Title: NRM – Nurim in Sus scrofa [Q767L9]

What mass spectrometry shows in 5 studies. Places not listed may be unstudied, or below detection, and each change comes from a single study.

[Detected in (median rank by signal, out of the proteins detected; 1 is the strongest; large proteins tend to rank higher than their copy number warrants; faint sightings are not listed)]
• lung  no. 1800 of 6100 (1 study)
• longissimus dorsi muscle  no. 1900 of 5100 (1 study)
• lung  no. 2300 of 4600 (1 study)
• WSL cells  no. 2200 of 3600 (1 study)
• pancreatic ductal organoids  no. 4500 of 8300 (1 study)

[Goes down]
• 6 months vs 0 months old, large-body Lijiang pigs [longissimus dorsi muscle of large-body Lijiang pigs]: 4x (n=3)
• 6 months vs 0 months old, small-body Lijiang pigs [longissimus dorsi muscle of small-body Lijiang pigs]: 3.2x (n=3)